== Os11g0562100 (Terpene cyclase/mutase family member), Oryza sativa ==

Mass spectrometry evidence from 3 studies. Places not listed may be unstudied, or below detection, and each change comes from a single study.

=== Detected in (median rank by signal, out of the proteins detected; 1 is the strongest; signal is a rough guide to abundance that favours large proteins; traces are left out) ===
shoot (Oryza sativa with Rhizoctonia solani)  #1000 of 4300 (1 study)
shoot  #1200 of 4300 (1 study)
leaf  #3500 of 6800 (2 studies, 2400 to 4600)